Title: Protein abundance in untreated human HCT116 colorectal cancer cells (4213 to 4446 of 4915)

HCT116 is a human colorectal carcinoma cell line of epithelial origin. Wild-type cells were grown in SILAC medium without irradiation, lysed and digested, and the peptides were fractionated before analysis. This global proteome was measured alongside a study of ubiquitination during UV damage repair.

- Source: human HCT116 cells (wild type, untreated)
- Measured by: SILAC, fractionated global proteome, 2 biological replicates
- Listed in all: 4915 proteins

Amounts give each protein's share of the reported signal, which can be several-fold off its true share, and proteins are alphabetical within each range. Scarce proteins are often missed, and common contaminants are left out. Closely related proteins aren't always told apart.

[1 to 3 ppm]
- ABI2 (Abl interactor 2) [Q9NYB9]
- ACADS (Short-chain specific acyl-CoA dehydrogenase, mitochondrial) [P16219]
- ACOT11 (Acyl-coenzyme A thioesterase 11) [Q8WXI4]
- ADA (Adenosine deaminase) [P00813]
- AHDC1 (Transcription factor Gibbin) [Q5TGY3]
- AKT2 (RAC-beta serine/threonine-protein kinase) [P31751]
- ALDH4A1 (Delta-1-pyrroline-5-carboxylate dehydrogenase, mitochondrial) [P30038]
- ANKRD52 (Serine/threonine-protein phosphatase 6 regulatory ankyrin repeat subunit C) [Q8NB46]
- AP3M2 (AP-3 complex subunit mu-2) [P53677]
- APP (Amyloid-beta precursor protein) [P05067]
- ARHGAP4 (Rho GTPase-activating protein 4) [P98171]
- ARHGEF5/ARHGEF35 (Rho guanine nucleotide exchange factor 5) [Q12774]
- ASAP1 (Arf-GAP with SH3 domain, ANK repeat and PH domain-containing protein 1) [Q9ULH1]
- ATG7 (Ubiquitin-like modifier-activating enzyme ATG7) [O95352]
- ATRX (Transcriptional regulator ATRX) [P46100]
- B4GALT1 (Beta-1,4-galactosyltransferase 1) [P15291]
- B4GALT5 (Beta-1,4-galactosyltransferase 5) [O43286]
- BBX (HMG box transcription factor BBX) [Q8WY36]
- BCAS3 (BCAS3 microtubule associated cell migration factor) [Q9H6U6]
- BRD8 (Bromodomain-containing protein 8) [Q9H0E9]
- C1orf52 (UPF0690 protein C1orf52) [Q8N6N3]
- C9orf40 (Uncharacterized protein C9orf40) [Q8IXQ3]
- CALCOCO2 (Calcium-binding and coiled-coil domain-containing protein 2) [Q13137]
- CAVIN3 (Caveolae-associated protein 3) [Q969G5]
- CCDC85C (Coiled-coil domain-containing protein 85C) [A6NKD9]
- CCDC97 (Coiled-coil domain-containing protein 97) [Q96F63]
- CDCA3 (Cell division cycle-associated protein 3) [Q99618]
- CDYL (Chromodomain Y-like protein) [Q9Y232]
- CENPF (Centromere protein F) [P49454]
- CHD1L (Chromodomain-helicase-DNA-binding protein 1-like) [Q86WJ1]
- CHMP1B (Charged multivesicular body protein 1b) [Q7LBR1]
- CHPF (Chondroitin sulfate synthase 2) [Q8IZ52]
- CIAO2A (Cytosolic iron-sulfur assembly component 2A) [Q9H5X1]
- CIT (Citron Rho-interacting kinase) [O14578]
- COG7 (Conserved oligomeric Golgi complex subunit 7) [P83436]
- COMMD6 (COMM domain-containing protein 6) [Q7Z4G1]
- COMMD9 (COMM domain-containing protein 9) [Q9P000]
- COQ3 (Ubiquinone biosynthesis O-methyltransferase, mitochondrial) [Q9NZJ6]
- CRYBG1 (Beta/gamma crystallin domain-containing protein 1) [Q9Y4K1]
- CTNNAL1 (Alpha-catulin) [Q9UBT7]
- CYB5R2 (NADH-cytochrome b5 reductase 2) [Q6BCY4]
- DDX19B (ATP-dependent RNA helicase DDX19B) [Q9UMR2]
- DGAT1 (Diacylglycerol O-acyltransferase 1) [O75907]
- DHX32 (Putative pre-mRNA-splicing factor ATP-dependent RNA helicase DHX32) [Q7L7V1]
- DHX40 (Probable ATP-dependent RNA helicase DHX40) [Q8IX18]
- DKK1 (Dickkopf-related protein 1) [O94907]
- DMAC2 (Distal membrane-arm assembly complex protein 2) [Q9NW81]
- DOCK9 (Dedicator of cytokinesis protein 9) [Q9BZ29]
- DOK1 (Docking protein 1) [Q99704]
- DPCD (Protein DPCD) [Q9BVM2]
- DTL (Denticleless protein homolog) [Q9NZJ0]
- DYNC2H1 (Cytoplasmic dynein 2 heavy chain 1) [Q8NCM8]
- E2F4 (Transcription factor E2F4) [Q16254]
- EDRF1 (Erythroid differentiation-related factor 1) [Q3B7T1]
- EIF4EBP2 (Eukaryotic translation initiation factor 4E-binding protein 2) [Q13542]
- ELL (RNA polymerase II elongation factor ELL) [P55199]
- ENDOG (Endonuclease G, mitochondrial) [Q14249]
- ENOSF1 (Mitochondrial enolase superfamily member 1) [Q7L5Y1]
- ENPP4 (Bis(5'-adenosyl)-triphosphatase ENPP4) [Q9Y6X5]
- EPN1 (Epsin-1) [Q9Y6I3]
- EPN2 (Epsin-2) [O95208]
- ESPL1 (Separin) [Q14674]
- ETNK1 (Ethanolamine kinase 1) [Q9HBU6]
- EYA3 (Protein phosphatase EYA3) [Q99504]
- FAH (Fumarylacetoacetase) [P16930]
- FAM83G (Protein FAM83G) [A6ND36]
- FARS2 (Phenylalanine--tRNA ligase, mitochondrial) [O95363]
- FBXL12 (F-box/LRR-repeat protein 12) [Q9NXK8]
- FBXO21 (F-box only protein 21) [O94952]
- FBXO30 (F-box only protein 30) [Q8TB52]
- FNBP1 (Formin-binding protein 1) [Q96RU3]
- FNBP4 (Formin-binding protein 4) [Q8N3X1]
- FRA10AC1 (Protein FRA10AC1) [Q70Z53]
- FRAS1 (Extracellular matrix organizing protein FRAS1) [Q86XX4]
- FYCO1 (FYVE and coiled-coil domain-containing protein 1) [Q9BQS8]
- FZD6 (Frizzled-6) [O60353]
- GCC1 (GRIP and coiled-coil domain-containing protein 1) [Q96CN9]
- GDPD1 (Lysophospholipase D GDPD1) [Q8N9F7]
- GGA1 (ADP-ribosylation factor-binding protein GGA1) [Q9UJY5]
- GIT2 (ARF GTPase-activating protein GIT2) [Q14161]
- GOLGA7 (Golgin subfamily A member 7) [Q7Z5G4]
- GOLT1B (Vesicle transport protein GOT1B) [Q9Y3E0]
- GPAA1 (GPI-anchor transamidase component GPAA1) [O43292]
- GPATCH8 (G patch domain-containing protein 8) [Q9UKJ3]
- GSTCD (Glutathione S-transferase C-terminal domain-containing protein) [Q8NEC7]
- GTF2A2 (Transcription initiation factor IIA subunit 2) [P52657]
- GTF2H4 (General transcription factor IIH subunit 4) [Q92759]
- GULP1 (PTB domain-containing engulfment adapter protein 1) [Q9UBP9]
- HABP4 (Intracellular hyaluronan-binding protein 4) [Q5JVS0]
- HAUS1 (HAUS augmin-like complex subunit 1) [Q96CS2]
- HAUS5 (HAUS augmin-like complex subunit 5) [O94927]
- HERC2 (E3 ubiquitin-protein ligase HERC2) [O95714]
- HS2ST1 (Heparan sulfate 2-O-sulfotransferase 1) [Q7LGA3]
- IGFBP2 (Insulin-like growth factor-binding protein 2) [P18065]
- INTS6 (Integrator complex subunit 6) [Q9UL03]
- IQGAP3 (Ras GTPase-activating-like protein IQGAP3) [Q86VI3]
- IRGQ (Immunity-related GTPase family Q protein) [Q8WZA9]
- KANSL1 (KAT8 regulatory NSL complex subunit 1) [Q7Z3B3]
- KATNA1 (Katanin p60 ATPase-containing subunit A1) [O75449]
- KCTD10 (BTB/POZ domain-containing adapter for CUL3-mediated RhoA degradation protein 3) [Q9H3F6]
- KIF1B (Kinesin-like protein KIF1B) [O60333]
- KLF5 (Krueppel-like factor 5) [Q13887]
- KLHL26 (Kelch-like protein 26) [Q53HC5]
- KTI12 (Protein KTI12 homolog) [Q96EK9]
- LAMB1 (Laminin subunit beta-1) [P07942]
- LAMTOR4 (Ragulator complex protein LAMTOR4) [Q0VGL1]
- LCLAT1 (Lysocardiolipin acyltransferase 1) [Q6UWP7]
- LDAH (Lipid droplet-associated hydrolase) [Q9H6V9]
- LENG8 (Leukocyte receptor cluster member 8) [Q96PV6]
- LNPEP (Leucyl-cystinyl aminopeptidase) [Q9UIQ6]
- LNPK (Endoplasmic reticulum junction formation protein lunapark) [Q9C0E8]
- LRCH1 (Leucine-rich repeat and calponin homology domain-containing protein 1) [Q9Y2L9]
- LRRC1 (Leucine-rich repeat-containing protein 1) [Q9BTT6]
- LSS (Lanosterol synthase) [P48449]
- MACROD1 (ADP-ribose glycohydrolase MACROD1) [Q9BQ69]
- MAN2A1 (Alpha-mannosidase 2) [Q16706]
- MAP2K7 (Dual specificity mitogen-activated protein kinase kinase 7) [O14733]
- MAPRE2 (Microtubule-associated protein RP/EB family member 2) [Q15555]
- MCCC2 (Methylcrotonoyl-CoA carboxylase beta chain, mitochondrial) [Q9HCC0]
- MED18 (Mediator of RNA polymerase II transcription subunit 18) [Q9BUE0]
- MINPP1 (Multiple inositol polyphosphate phosphatase 1) [Q9UNW1]
- MLST8 (Target of rapamycin complex subunit LST8) [Q9BVC4]
- MON2 (Protein MON2 homolog) [Q7Z3U7]
- MSI1 (RNA-binding protein Musashi homolog 1) [O43347]
- MSMO1 (Methylsterol monooxygenase 1) [Q15800]
- MT-ND3 (NADH-ubiquinone oxidoreductase chain 3) [P03897]
- MTA3 (Metastasis-associated protein MTA3) [Q9BTC8]
- MTMR1 (Phosphatidylinositol-3-phosphate phosphatase MTMR1) [Q13613]
- MTMR2 (Phosphatidylinositol-3,5-bisphosphate 3-phosphatase MTMR2) [Q13614]
- MYO10 (Unconventional myosin-X) [Q9HD67]
- NAA38 (N-alpha-acetyltransferase 38, NatC auxiliary subunit) [Q9BRA0]
- NAV1 (Neuron navigator 1) [Q8NEY1]
- NCOR2 (Nuclear receptor corepressor 2) [Q9Y618]
- NHEJ1 (Non-homologous end-joining factor 1) [Q9H9Q4]
- NIPBL (Nipped-B-like protein) [Q6KC79]
- NSUN6 (tRNA (cytosine(72)-C(5))-methyltransferase NSUN6) [Q8TEA1]
- NT5DC2 (5'-nucleotidase domain-containing protein 2) [Q9H857]
- NVL (Nuclear valosin-containing protein-like) [O15381]
- ODR4 (Protein odr-4 homolog) [Q5SWX8]
- OSGEPL1 (tRNA N6-adenosine threonylcarbamoyltransferase, mitochondrial) [Q9H4B0]
- OTULIN (Ubiquitin thioesterase otulin) [Q96BN8]
- PAK1 (Serine/threonine-protein kinase PAK 1) [Q13153]
- PAM (Peptidyl-glycine alpha-amidating monooxygenase) [P19021]
- PDCL (Phosducin-like protein) [Q13371]
- PHF8 (Histone lysine demethylase PHF8) [Q9UPP1]
- PIGK (GPI-anchor transamidase) [Q92643]
- PIGS (GPI-anchor transamidase component PIGS) [Q96S52]
- PIK3R2 (Phosphatidylinositol 3-kinase regulatory subunit beta) [O00459]
- POGLUT3 (Protein O-glucosyltransferase 3) [Q7Z4H8]
- POLE2 (DNA polymerase epsilon subunit 2) [P56282]
- POLR3C (DNA-directed RNA polymerase III subunit RPC3) [Q9BUI4]
- POLR3E (DNA-directed RNA polymerase III subunit RPC5) [Q9NVU0]
- PPP1R11 (E3 ubiquitin-protein ligase PPP1R11) [O60927]
- PRKCI (Protein kinase C iota type) [P41743]
- RAB31 (Ras-related protein Rab-31) [Q13636]
- RAB4A (Ras-related protein Rab-4A) [P20338]
- RABEP1 (Rab GTPase-binding effector protein 1) [Q15276]
- RAPGEF6 (Rap guanine nucleotide exchange factor 6) [Q8TEU7]
- RBM4B (RNA-binding protein 4B) [Q9BQ04]
- RDH14 (Retinol dehydrogenase 14) [Q9HBH5]
- RECQL4 (ATP-dependent DNA helicase Q4) [O94761]
- RINT1 (RAD50-interacting protein 1) [Q6NUQ1]
- RIOK3 (Serine/threonine-protein kinase RIO3) [O14730]
- RMI1 (RecQ-mediated genome instability protein 1) [Q9H9A7]
- RNF14 (E3 ubiquitin-protein ligase RNF14) [Q9UBS8]
- RNF185 (E3 ubiquitin-protein ligase RNF185) [Q96GF1]
- RNF25 (E3 ubiquitin-protein ligase RNF25) [Q96BH1]
- RNF5 (E3 ubiquitin-protein ligase RNF5) [Q99942]
- RRAGA (Ras-related GTP-binding protein A) [Q7L523]
- RRP8 (Ribosomal RNA-processing protein 8) [O43159]
- RWDD1 (RWD domain-containing protein 1) [Q9H446]
- SAP30 (Histone deacetylase complex subunit SAP30) [O75446]
- SASS6 (Spindle assembly abnormal protein 6 homolog) [Q6UVJ0]
- SDC4 (Syndecan-4) [P31431]
- SDHAF1 (Succinate dehydrogenase assembly factor 1, mitochondrial) [A6NFY7]
- SEC62 (Translocation protein SEC62) [Q99442]
- SETX (Probable helicase senataxin) [Q7Z333]
- SEZ6L2 (Seizure 6-like protein 2) [Q6UXD5]
- SIN3B (Paired amphipathic helix protein Sin3b) [O75182]
- SINHCAF (SIN3-HDAC complex-associated factor) [Q9NP50]
- SIPA1L3 (Signal-induced proliferation-associated 1-like protein 3) [O60292]
- SIX4 (Homeobox protein SIX4) [Q9UIU6]
- SLC20A2 (Sodium-dependent phosphate transporter 2) [Q08357]
- SLC25A25/SLC25A23 (Mitochondrial adenyl nucleotide antiporter SLC25A25) [Q6KCM7]
- SLC35A2 (UDP-galactose translocator) [P78381]
- SLC6A8 (Sodium- and chloride-dependent creatine transporter 1) [P48029]
- SMC1B (Structural maintenance of chromosomes protein 1B) [Q8NDV3]
- SNX17 (Sorting nexin-17) [Q15036]
- SPAST (Spastin) [Q9UBP0]
- SQLE (Squalene monooxygenase) [Q14534]
- STARD7 (StAR-related lipid transfer protein 7, mitochondrial) [Q9NQZ5]
- STX8 (Syntaxin-8) [Q9UNK0]
- STXBP3 (Syntaxin-binding protein 3) [O00186]
- SVIL (Supervillin) [O95425]
- TAPBP (Tapasin) [O15533]
- TBC1D2 (TBC1 domain family member 2A) [Q9BYX2]
- TBC1D9B (TBC1 domain family member 9B) [Q66K14]
- TCF20 (Transcription factor 20) [Q9UGU0]
- TFAP4 (Transcription factor AP-4) [Q01664]
- TGIF1 (Homeobox protein TGIF1) [Q15583]
- THOC7 (THO complex subunit 7) [Q6I9Y2]
- TMED1 (Transmembrane emp24 domain-containing protein 1) [Q13445]
- TNFRSF10B (Tumor necrosis factor receptor superfamily member 10B) [O14763]
- TOP3A (DNA topoisomerase 3-alpha) [Q13472]
- TRADD (Tumor necrosis factor receptor type 1-associated DEATH domain protein) [Q15628]
- TRAM1 (Translocating chain-associated membrane protein 1) [Q15629]
- TRAPPC2L (Trafficking protein particle complex subunit 2-like protein) [Q9UL33]
- TRIM26 (Tripartite motif-containing protein 26) [Q12899]
- TRIM56 (E3 ubiquitin-protein ligase TRIM56) [Q9BRZ2]
- TSPAN14 (Tetraspanin-14) [Q8NG11]
- TTC5 (Tetratricopeptide repeat protein 5) [Q8N0Z6]
- TTF1 (Transcription termination factor 1) [Q15361]
- UBL7 (Ubiquitin-like protein 7) [Q96S82]
- UBR3 (E3 ubiquitin-protein ligase UBR3) [Q6ZT12]
- UPP1 (Uridine phosphorylase 1) [Q16831]
- USP16 (Ubiquitin carboxyl-terminal hydrolase 16) [Q9Y5T5]
- VPS36 (Vacuolar protein-sorting-associated protein 36) [Q86VN1]
- VPS53 (Vacuolar protein sorting-associated protein 53 homolog) [Q5VIR6]
- WASHC5 (WASH complex subunit 5) [Q12768]
- WDR81 (WD repeat-containing protein 81) [Q562E7]
- WDR89 (WD repeat-containing protein 89) [Q96FK6]
- WIPF2 (WAS/WASL-interacting protein family member 2) [Q8TF74]
- WWP2 (NEDD4-like E3 ubiquitin-protein ligase WWP2) [O00308]
- ZC3H7A (Zinc finger CCCH domain-containing protein 7A) [Q8IWR0]
- ZCCHC4 (rRNA N(6)-adenosine-methyltransferase ZCCHC4) [Q9H5U6]
- ZFYVE16 (Zinc finger FYVE domain-containing protein 16) [Q7Z3T8]
- ZMYM4 (Zinc finger MYM-type protein 4) [Q5VZL5]
- ZMYND8 (MYND-type zinc finger-containing chromatin reader ZMYND8) [Q9ULU4]
- ZNF451 (E3 SUMO-protein ligase ZNF451) [Q9Y4E5]
- ZNF493/ZNF492/ZNF100/… (Zinc finger protein 493) [Q6ZR52]
- ZNF579 (Zinc finger protein 579) [Q8NAF0]
- ZNF668 (Zinc finger protein 668) [Q96K58]
- ZNF706 (Zinc finger protein 706) [Q9Y5V0]
- ZNF830 (Zinc finger protein 830) [Q96NB3]